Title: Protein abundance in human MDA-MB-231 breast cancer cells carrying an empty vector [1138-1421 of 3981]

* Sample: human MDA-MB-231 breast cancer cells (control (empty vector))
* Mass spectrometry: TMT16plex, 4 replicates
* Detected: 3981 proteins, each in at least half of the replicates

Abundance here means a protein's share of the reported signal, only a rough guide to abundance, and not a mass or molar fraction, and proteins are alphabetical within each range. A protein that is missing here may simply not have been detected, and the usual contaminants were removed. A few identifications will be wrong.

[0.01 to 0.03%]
{"symbol": "AAMP", "protein_name": "Angio-associated migratory cell protein"}
{"symbol": "AASDHPPT", "protein_name": "L-aminoadipate-semialdehyde dehydrogenase-phosphopantetheinyl transferase"}
{"symbol": "ACACA", "protein_name": "Acetyl-CoA carboxylase 1"}
{"symbol": "ACSL3", "protein_name": "Fatty acid CoA ligase Acsl3"}
{"symbol": "AP1B1", "protein_name": "AP-1 complex subunit beta-1"}
{"symbol": "ARF6", "protein_name": "ADP-ribosylation factor 6"}
{"symbol": "ARHGDIB", "protein_name": "Rho GDP-dissociation inhibitor 2"}
{"symbol": "ARMC6", "protein_name": "Armadillo repeat-containing protein 6"}
{"symbol": "ARPC1A", "protein_name": "Actin-related protein 2/3 complex subunit 1A"}
{"symbol": "ARPC1B", "protein_name": "Actin-related protein 2/3 complex subunit 1B"}
{"symbol": "ARPC4", "protein_name": "Actin-related protein 2/3 complex subunit 4"}
{"symbol": "ATG3", "protein_name": "Ubiquitin-like-conjugating enzyme ATG3"}
{"symbol": "ATP1B3", "protein_name": "Sodium/potassium-transporting ATPase subunit beta-3"}
{"symbol": "ATP5F1D", "protein_name": "ATP synthase F(1) complex subunit delta, mitochondrial"}
{"symbol": "ATP6V1E1", "protein_name": "V-type proton ATPase subunit E 1"}
{"symbol": "BCAS2", "protein_name": "Pre-mRNA-splicing factor SPF27"}
{"symbol": "BLVRA", "protein_name": "Biliverdin reductase A"}
{"symbol": "C11orf68", "protein_name": "UPF0696 protein C11orf68"}
{"symbol": "CAT", "protein_name": "Catalase"}
{"symbol": "CAV1", "protein_name": "Caveolin-1"}
{"symbol": "CCDC124", "protein_name": "Coiled-coil domain-containing protein 124"}
{"symbol": "CCDC50", "protein_name": "Coiled-coil domain-containing protein 50"}
{"symbol": "CCDC6", "protein_name": "Coiled-coil domain-containing protein 6"}
{"symbol": "CDC73", "protein_name": "Parafibromin"}
{"symbol": "CIAPIN1", "protein_name": "Anamorsin"}
{"symbol": "CKB", "protein_name": "Creatine kinase B-type"}
{"symbol": "COPS5", "protein_name": "COP9 signalosome complex subunit 5"}
{"symbol": "COX5A", "protein_name": "Cytochrome c oxidase subunit 5A, mitochondrial"}
{"symbol": "CSK", "protein_name": "Tyrosine-protein kinase CSK"}
{"symbol": "CSNK1A1", "protein_name": "Casein kinase I isoform alpha"}
{"symbol": "CSNK2B", "protein_name": "Casein kinase II subunit beta"}
{"symbol": "CSRP1", "protein_name": "Cysteine and glycine-rich protein 1"}
{"symbol": "CTNNBL1", "protein_name": "Beta-catenin-like protein 1"}
{"symbol": "CTSC", "protein_name": "Dipeptidyl peptidase 1"}
{"symbol": "CUL1", "protein_name": "Cullin-1"}
{"symbol": "CUL4B", "protein_name": "Cullin-4B"}
{"symbol": "CUL5", "protein_name": "Cullin-5"}
{"symbol": "CYFIP1", "protein_name": "Cytoplasmic FMR1-interacting protein 1"}
{"symbol": "DBNL", "protein_name": "Drebrin-like protein"}
{"symbol": "DDX20", "protein_name": "Probable ATP-dependent RNA helicase DDX20"}
{"symbol": "DDX56", "protein_name": "Probable ATP-dependent RNA helicase DDX56"}
{"symbol": "DFFA", "protein_name": "DNA fragmentation factor subunit alpha"}
{"symbol": "DIMT1", "protein_name": "Dimethyladenosine transferase"}
{"symbol": "DIS3", "protein_name": "Exosome complex exonuclease RRP44"}
{"symbol": "DNAJB11", "protein_name": "DnaJ homolog subfamily B member 11"}
{"symbol": "DNAJB6", "protein_name": "DnaJ homolog subfamily B member 6"}
{"symbol": "DNM2", "protein_name": "Dynamin-2"}
{"symbol": "DUSP3", "protein_name": "Dual specificity protein phosphatase 3"}
{"symbol": "DYNC1I2", "protein_name": "Cytoplasmic dynein 1 intermediate chain 2"}
{"symbol": "DYNC1LI2", "protein_name": "Cytoplasmic dynein 1 light intermediate chain 2"}
{"symbol": "DYNLRB1", "protein_name": "Dynein light chain roadblock-type 1"}
{"symbol": "EEF1E1", "protein_name": "Eukaryotic translation elongation factor 1 epsilon-1"}
{"symbol": "EFHD2", "protein_name": "EF-hand domain-containing protein D2"}
{"symbol": "EIF1", "protein_name": "Eukaryotic translation initiation factor 1"}
{"symbol": "EIF2B5", "protein_name": "Translation initiation factor eIF2B subunit epsilon"}
{"symbol": "EMG1", "protein_name": "Ribosomal RNA small subunit methyltransferase NEP1"}
{"symbol": "EML4", "protein_name": "Echinoderm microtubule-associated protein-like 4"}
{"symbol": "ENO2", "protein_name": "Gamma-enolase"}
{"symbol": "ERBIN", "protein_name": "Erbin"}
{"symbol": "F3", "protein_name": "Tissue factor"}
{"symbol": "FAF1", "protein_name": "FAS-associated factor 1"}
{"symbol": "FIP1L1", "protein_name": "Pre-mRNA 3'-end-processing factor FIP1"}
{"symbol": "FKBP2", "protein_name": "Peptidyl-prolyl cis-trans isomerase FKBP2"}
{"symbol": "GBF1", "protein_name": "Golgi-specific brefeldin A-resistance guanine nucleotide exchange factor 1"}
{"symbol": "GEMIN4", "protein_name": "Gem-associated protein 4"}
{"symbol": "GET3", "protein_name": "ATPase GET3"}
{"symbol": "GFPT2", "protein_name": "Glutamine--fructose-6-phosphate aminotransferase [isomerizing] 2"}
{"symbol": "GLB1", "protein_name": "Beta-galactosidase"}
{"symbol": "GNG12", "protein_name": "Guanine nucleotide-binding protein G(I)/G(S)/G(O) subunit gamma-12"}
{"symbol": "HERC4", "protein_name": "Probable E3 ubiquitin-protein ligase HERC4"}
{"symbol": "HEXB", "protein_name": "Beta-hexosaminidase subunit beta"}
{"symbol": "HIBCH", "protein_name": "3-hydroxyisobutyryl-CoA hydrolase, mitochondrial"}
{"symbol": "HIP1R", "protein_name": "Huntingtin-interacting protein 1-related protein"}
{"symbol": "HMGN2", "protein_name": "Non-histone chromosomal protein HMG-17"}
{"symbol": "HSDL2", "protein_name": "Hydroxysteroid dehydrogenase-like protein 2"}
{"symbol": "IPO11", "protein_name": "Importin-11"}
{"symbol": "KPNA4", "protein_name": "Importin subunit alpha-3"}
{"symbol": "LGALS3BP", "protein_name": "Galectin-3-binding protein"}
{"symbol": "LIG1", "protein_name": "DNA ligase 1"}
{"symbol": "LRPAP1", "protein_name": "Alpha-2-macroglobulin receptor-associated protein"}
{"symbol": "LSM2", "protein_name": "U6 snRNA-associated Sm-like protein LSm2"}
{"symbol": "LSM6", "protein_name": "U6 snRNA-associated Sm-like protein LSm6"}
{"symbol": "LUC7L", "protein_name": "Putative RNA-binding protein Luc7-like 1"}
{"symbol": "MAPK14", "protein_name": "Mitogen-activated protein kinase 14"}
{"symbol": "MOB1A", "protein_name": "MOB kinase activator 1A"}
{"symbol": "MPHOSPH10", "protein_name": "U3 small nucleolar ribonucleoprotein protein MPP10"}
{"symbol": "MPRIP", "protein_name": "Myosin phosphatase Rho-interacting protein"}
{"symbol": "MPST", "protein_name": "3-mercaptopyruvate sulfurtransferase"}
{"symbol": "NAPA", "protein_name": "Alpha-soluble NSF attachment protein"}
{"symbol": "NCAPH", "protein_name": "Condensin complex subunit 2"}
{"symbol": "NDUFS3", "protein_name": "NADH dehydrogenase [ubiquinone] iron-sulfur protein 3, mitochondrial"}
{"symbol": "NHERF1", "protein_name": "Na(+)/H(+) exchange regulatory cofactor NHE-RF1"}
{"symbol": "NLE1", "protein_name": "Notchless protein homolog 1"}
{"symbol": "NMT1", "protein_name": "Glycylpeptide N-tetradecanoyltransferase 1"}
{"symbol": "NOP16", "protein_name": "Nucleolar protein 16"}
{"symbol": "NSFL1C", "protein_name": "NSFL1 cofactor p47"}
{"symbol": "NUCB1", "protein_name": "Nucleobindin-1"}
{"symbol": "NUP107", "protein_name": "Nuclear pore complex protein Nup107"}
{"symbol": "NUP133", "protein_name": "Nuclear pore complex protein Nup133"}
{"symbol": "NUP160", "protein_name": "Nuclear pore complex protein Nup160"}
{"symbol": "NUP54", "protein_name": "Nucleoporin p54"}
{"symbol": "OGA", "protein_name": "Protein O-GlcNAcase"}
{"symbol": "OGFOD1", "protein_name": "Prolyl 3-hydroxylase OGFOD1"}
{"symbol": "OSBP", "protein_name": "Oxysterol-binding protein 1"}
{"symbol": "PAFAH1B3", "protein_name": "Platelet-activating factor acetylhydrolase IB subunit alpha1"}
{"symbol": "PAIP2", "protein_name": "Polyadenylate-binding protein-interacting protein 2"}
{"symbol": "PALM2AKAP2", "protein_name": "PALM2-AKAP2 fusion protein"}
{"symbol": "PAPOLA", "protein_name": "Poly(A) polymerase alpha"}
{"symbol": "PAPSS1", "protein_name": "Bifunctional 3'-phosphoadenosine 5'-phosphosulfate synthase 1"}
{"symbol": "PARVA", "protein_name": "Alpha-parvin"}
{"symbol": "PCNP", "protein_name": "PEST proteolytic signal-containing nuclear protein"}
{"symbol": "PDCD11", "protein_name": "Protein RRP5 homolog"}
{"symbol": "PFN2", "protein_name": "Profilin-2"}
{"symbol": "PGLS", "protein_name": "6-phosphogluconolactonase"}
{"symbol": "PGRMC1", "protein_name": "Membrane-associated progesterone receptor component 1"}
{"symbol": "PLRG1", "protein_name": "Pleiotropic regulator 1"}
{"symbol": "PLS1", "protein_name": "Plastin-1"}
{"symbol": "PNPT1", "protein_name": "Polyribonucleotide nucleotidyltransferase 1, mitochondrial"}
{"symbol": "PPIH", "protein_name": "Peptidyl-prolyl cis-trans isomerase H"}
{"symbol": "PPP1CB", "protein_name": "Serine/threonine-protein phosphatase PP1-beta catalytic subunit"}
{"symbol": "PPP6C", "protein_name": "Serine/threonine-protein phosphatase 6 catalytic subunit"}
{"symbol": "PRKCA", "protein_name": "Protein kinase C alpha type"}
{"symbol": "PRPF3", "protein_name": "U4/U6 small nuclear ribonucleoprotein Prp3"}
{"symbol": "PRPF31", "protein_name": "U4/U6 small nuclear ribonucleoprotein Prp31"}
{"symbol": "PSMB4", "protein_name": "Proteasome subunit beta type-4"}
{"symbol": "PTPN1", "protein_name": "Tyrosine-protein phosphatase non-receptor type 1"}
{"symbol": "RAB10", "protein_name": "Ras-related protein Rab-10"}
{"symbol": "RAB14", "protein_name": "Ras-related protein Rab-14"}
{"symbol": "RAB1B", "protein_name": "Ras-related protein Rab-1B"}
{"symbol": "RBM8A", "protein_name": "RNA-binding protein 8A"}
{"symbol": "RCN2", "protein_name": "Reticulocalbin-2"}
{"symbol": "RPAP3", "protein_name": "RNA polymerase II-associated protein 3"}
{"symbol": "RPL36", "protein_name": "Large ribosomal subunit protein eL36"}
{"symbol": "RPL37", "protein_name": "Large ribosomal subunit protein eL37"}
{"symbol": "RPS27A", "protein_name": "Ubiquitin-ribosomal protein eS31 fusion protein"}
{"symbol": "RRP1B", "protein_name": "Ribosomal RNA processing protein 1 homolog B"}
{"symbol": "RRP9", "protein_name": "U3 small nucleolar RNA-interacting protein 2"}
{"symbol": "RRS1", "protein_name": "Ribosome biogenesis regulatory protein homolog"}
{"symbol": "SARNP", "protein_name": "SAP domain-containing ribonucleoprotein"}
{"symbol": "SART1", "protein_name": "U4/U6.U5 tri-snRNP-associated protein 1"}
{"symbol": "SCFD1", "protein_name": "Sec1 family domain-containing protein 1"}
{"symbol": "SDAD1", "protein_name": "Protein SDA1 homolog"}
{"symbol": "SDCBP", "protein_name": "Syntenin-1"}
{"symbol": "SEC13", "protein_name": "Protein SEC13 homolog"}
{"symbol": "SEC23A", "protein_name": "Protein transport protein Sec23A"}
{"symbol": "SERPINB9", "protein_name": "Serpin B9"}
{"symbol": "SLC25A5", "protein_name": "ADP/ATP translocase 2"}
{"symbol": "SNRNP40", "protein_name": "U5 small nuclear ribonucleoprotein 40 kDa protein"}
{"symbol": "SNRPE", "protein_name": "Small nuclear ribonucleoprotein E"}
{"symbol": "SNX2", "protein_name": "Sorting nexin-2"}
{"symbol": "SOD2", "protein_name": "Superoxide dismutase [Mn], mitochondrial"}
{"symbol": "SON", "protein_name": "Protein SON"}
{"symbol": "SP100", "protein_name": "Nuclear autoantigen Sp-100"}
{"symbol": "SRPK1", "protein_name": "SRSF protein kinase 1"}
{"symbol": "SRRM1", "protein_name": "Serine/arginine repetitive matrix protein 1"}
{"symbol": "SRSF10", "protein_name": "Serine/arginine-rich splicing factor 10"}
{"symbol": "SRSF5", "protein_name": "Serine/arginine-rich splicing factor 5"}
{"symbol": "SSR4", "protein_name": "Translocon-associated protein subunit delta"}
{"symbol": "SWAP70", "protein_name": "Switch-associated protein 70"}
{"symbol": "SYMPK", "protein_name": "Symplekin"}
{"symbol": "TATDN1", "protein_name": "Deoxyribonuclease TATDN1"}
{"symbol": "TCEA1", "protein_name": "Transcription elongation factor A protein 1"}
{"symbol": "TPM3", "protein_name": "Tropomyosin alpha-3 chain"}
{"symbol": "TRA2A", "protein_name": "Transformer-2 protein homolog alpha"}
{"symbol": "TUBA1C", "protein_name": "Tubulin alpha-1C chain"}
{"symbol": "TUBA4A", "protein_name": "Tubulin alpha-4A chain"}
{"symbol": "UNC13D", "protein_name": "Protein unc-13 homolog D"}
{"symbol": "UQCRFS1", "protein_name": "Cytochrome b-c1 complex subunit Rieske, mitochondrial"}
{"symbol": "UQCRH", "protein_name": "Cytochrome b-c1 complex subunit 6, mitochondrial"}
{"symbol": "USP15", "protein_name": "Ubiquitin carboxyl-terminal hydrolase 15"}
{"symbol": "USP9X", "protein_name": "Ubiquitin carboxyl-terminal hydrolase 9X"}
{"symbol": "UTP15", "protein_name": "U3 small nucleolar RNA-associated protein 15 homolog"}
{"symbol": "VASP", "protein_name": "Vasodilator-stimulated phosphoprotein"}
{"symbol": "VRK1", "protein_name": "Serine/threonine-protein kinase VRK1"}
{"symbol": "WDR77", "protein_name": "Methylosome protein WDR77"}
{"symbol": "XPNPEP1", "protein_name": "Xaa-Pro aminopeptidase 1"}
{"symbol": "ZC3H14", "protein_name": "Zinc finger CCCH domain-containing protein 14"}
{"symbol": "ZNF185", "protein_name": "Zinc finger protein 185"}
{"symbol": "ZPR1", "protein_name": "Zinc finger protein ZPR1"}

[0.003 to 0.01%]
{"gene": "ACAD9", "description": "Complex I assembly factor ACAD9, mitochondrial"}
{"gene": "ADGRE5", "description": "Adhesion G protein-coupled receptor E5"}
{"gene": "AGFG1", "description": "Arf-GAP domain and FG repeat-containing protein 1"}
{"gene": "AK4", "description": "Adenylate kinase 4, mitochondrial"}
{"gene": "AKAP8L", "description": "A-kinase anchor protein 8-like"}
{"gene": "AKR1A1", "description": "Aldo-keto reductase family 1 member A1"}
{"gene": "ANXA4", "description": "Annexin A4"}
{"gene": "APMAP", "description": "Adipocyte plasma membrane-associated protein"}
{"gene": "APP", "description": "Amyloid-beta precursor protein"}
{"gene": "ARL3", "description": "ADP-ribosylation factor-like protein 3"}
{"gene": "ATOX1", "description": "Copper transport protein ATOX1"}
{"gene": "ATP2B1", "description": "Plasma membrane calcium-transporting ATPase 1"}
{"gene": "B2M", "description": "Beta-2-microglobulin"}
{"gene": "BLVRB", "description": "Flavin reductase (NADPH)"}
{"gene": "CBX1", "description": "Chromobox protein homolog 1"}
{"gene": "CFL2", "description": "Cofilin-2"}
{"gene": "CLNS1A", "description": "Methylosome subunit pICln"}
{"gene": "COMT", "description": "Catechol O-methyltransferase"}
{"gene": "COX6B1", "description": "Cytochrome c oxidase subunit 6B1"}
{"gene": "DCTPP1", "description": "dCTP pyrophosphatase 1"}
{"gene": "DDX24", "description": "ATP-dependent RNA helicase DDX24"}
{"gene": "DDX27", "description": "Probable ATP-dependent RNA helicase DDX27"}
{"gene": "DDX6", "description": "Probable ATP-dependent RNA helicase DDX6"}
{"gene": "DHX36", "description": "ATP-dependent DNA/RNA helicase DHX36"}
{"gene": "DOHH", "description": "Deoxyhypusine hydroxylase"}
{"gene": "DPP9", "description": "Dipeptidyl peptidase 9"}
{"gene": "ELP1", "description": "Elongator complex protein 1"}
{"gene": "EPS15L1", "description": "Epidermal growth factor receptor substrate 15-like 1"}
{"gene": "EXOSC4", "description": "Exosome complex component RRP41"}
{"gene": "FAM50A", "description": "Protein FAM50A"}
{"gene": "FKBP3", "description": "Peptidyl-prolyl cis-trans isomerase FKBP3"}
{"gene": "FTO", "description": "Alpha-ketoglutarate-dependent dioxygenase FTO"}
{"gene": "FXR2", "description": "RNA-binding protein FXR2"}
{"gene": "GFM1", "description": "Elongation factor G, mitochondrial"}
{"gene": "GMDS", "description": "GDP-mannose 4,6 dehydratase"}
{"gene": "GNPNAT1", "description": "Glucosamine 6-phosphate N-acetyltransferase"}
{"gene": "GPD2", "description": "Glycerol-3-phosphate dehydrogenase, mitochondrial"}
{"gene": "GPS1", "description": "COP9 signalosome complex subunit 1"}
{"gene": "GSR", "description": "Glutathione reductase, mitochondrial"}
{"gene": "H2AX", "description": "Histone H2AX"}
{"gene": "H3C1", "description": "Histone H3.1"}
{"gene": "HAT1", "description": "Histone acetyltransferase type B catalytic subunit"}
{"gene": "HDGFL2", "description": "Hepatoma-derived growth factor-related protein 2"}
{"gene": "HMGN1", "description": "Non-histone chromosomal protein HMG-14"}
{"gene": "HNRNPH2", "description": "Heterogeneous nuclear ribonucleoprotein H2"}
{"gene": "HSD17B11", "description": "Estradiol 17-beta-dehydrogenase 11"}
{"gene": "HSPBP1", "description": "Hsp70-binding protein 1"}
{"gene": "IFIT3", "description": "Interferon-induced protein with tetratricopeptide repeats 3"}
{"gene": "LMAN1", "description": "Protein ERGIC-53"}
{"gene": "LUC7L3", "description": "Luc7-like protein 3"}
{"gene": "MAT2B", "description": "Methionine adenosyltransferase 2 subunit beta"}
{"gene": "ME2", "description": "NAD-dependent malic enzyme, mitochondrial"}
{"gene": "METAP1", "description": "Methionine aminopeptidase 1"}
{"gene": "MPI", "description": "Mannose-6-phosphate isomerase"}
{"gene": "MRPL1", "description": "Large ribosomal subunit protein uL1m"}
{"gene": "MTA2", "description": "Metastasis-associated protein MTA2"}
{"gene": "NCAPG", "description": "Condensin complex subunit 3"}
{"gene": "NOC4L", "description": "Nucleolar complex protein 4 homolog"}
{"gene": "NOSIP", "description": "Nitric oxide synthase-interacting protein"}
{"gene": "NUFIP2", "description": "FMR1-interacting protein NUFIP2"}
{"gene": "NUP188", "description": "Nucleoporin NUP188"}
{"gene": "NUP50", "description": "Nuclear pore complex protein Nup50"}
{"gene": "OSTF1", "description": "Osteoclast-stimulating factor 1"}
{"gene": "PAFAH1B2", "description": "Platelet-activating factor acetylhydrolase IB subunit alpha2"}
{"gene": "PDS5A", "description": "Sister chromatid cohesion protein PDS5 homolog A"}
{"gene": "PGM3", "description": "Phosphoacetylglucosamine mutase"}
{"gene": "PIN1", "description": "Peptidyl-prolyl cis-trans isomerase NIMA-interacting 1"}
{"gene": "PPP6R3", "description": "Serine/threonine-protein phosphatase 6 regulatory subunit 3"}
{"gene": "PRIM2", "description": "DNA primase large subunit"}
{"gene": "PRMT3", "description": "Protein arginine N-methyltransferase 3"}
{"gene": "PRRC2A", "description": "Protein PRRC2A"}
{"gene": "PSIP1", "description": "PC4 and SFRS1-interacting protein"}
{"gene": "PSMG1", "description": "Proteasome assembly chaperone 1"}
{"gene": "PSMG2", "description": "Proteasome assembly chaperone 2"}
{"gene": "PTGR1", "description": "Prostaglandin reductase 1"}
{"gene": "PTMA", "description": "Prothymosin alpha"}
{"gene": "RAB18", "description": "Ras-related protein Rab-18"}
{"gene": "RBBP4", "description": "Histone-binding protein RBBP4"}
{"gene": "RNPS1", "description": "RNA-binding protein with serine-rich domain 1"}
{"gene": "ROCK2", "description": "Rho-associated protein kinase 2"}
{"gene": "RPL37A", "description": "Large ribosomal subunit protein eL43"}
{"gene": "S100A16", "description": "Protein S100-A16"}
{"gene": "SEC22B", "description": "Vesicle-trafficking protein SEC22b"}
{"gene": "SEH1L", "description": "Nucleoporin SEH1"}
{"gene": "SH3BGRL", "description": "Adapter SH3BGRL"}
{"gene": "SMARCA5", "description": "SWI/SNF-related matrix-associated actin-dependent regulator of chromatin subfamily A member 5"}
{"gene": "SPCS2", "description": "Signal peptidase complex subunit 2"}
{"gene": "SRXN1", "description": "Sulfiredoxin-1"}
{"gene": "STK10", "description": "Serine/threonine-protein kinase 10"}
{"gene": "TAF15", "description": "TATA-binding protein-associated factor 2N"}
{"gene": "TBC1D2", "description": "TBC1 domain family member 2A"}
{"gene": "TES", "description": "Testin"}
{"gene": "TIMM50", "description": "Mitochondrial import inner membrane translocase subunit TIM50"}
{"gene": "TNKS1BP1", "description": "182 kDa tankyrase-1-binding protein"}
{"gene": "TNPO3", "description": "Transportin-3"}
{"gene": "TRIP10", "description": "Cdc42-interacting protein 4"}
{"gene": "TRIP12", "description": "E3 ubiquitin-protein ligase TRIP12"}
{"gene": "TSNAX", "description": "Translin-associated protein X"}
{"gene": "U2SURP", "description": "U2 snRNP-associated SURP motif-containing protein"}
{"gene": "UBA3", "description": "NEDD8-activating enzyme E1 catalytic subunit"}
{"gene": "UBE2S", "description": "Ubiquitin-conjugating enzyme E2 S"}
{"gene": "UFD1", "description": "Ubiquitin recognition factor in ER-associated degradation protein 1"}
{"gene": "VDAC3", "description": "Non-selective voltage-gated ion channel VDAC3"}
{"gene": "WDR75", "description": "WD repeat-containing protein 75"}
{"gene": "YLPM1", "description": "YLP motif-containing protein 1"}